IFNAR2-IL10RB (Fibronectin type-III domain-containing protein), Homo sapiens

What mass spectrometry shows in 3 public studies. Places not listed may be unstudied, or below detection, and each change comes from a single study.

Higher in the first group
• human HT-1080 fibrosarcoma cells | RSL3 vs vehicle (DMSO) | 1.6-fold (n=3)
• mitochondria isolated from human MCF-7 cells | ruxolitinib vs untreated, both in hypoxia (1% O2) | 2.3-fold

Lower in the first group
• NP-40-insoluble fraction of human IMR90 lung fibroblasts | replicative senescent vs proliferative, both ATP-supplemented | 1.6-fold (n=4)